Title: MRPL50 Large ribosomal subunit protein mL50, Gallus gallus

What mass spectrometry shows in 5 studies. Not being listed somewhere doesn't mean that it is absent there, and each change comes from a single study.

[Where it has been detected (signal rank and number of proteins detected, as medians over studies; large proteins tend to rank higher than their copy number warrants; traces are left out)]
• midbrain [no. 610 of 5800 (1 study)]
• liver [no. 1800 of 5300 (1 study)]
• brain [no. 2700 of 6300 (1 study)]
• DT40 cells [no. 3100 of 6100 (1 study)]

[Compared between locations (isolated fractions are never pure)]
• Gallus gallus embryo cells; migrasomes (trypsin) vs cell body: 1.6x higher (n=2)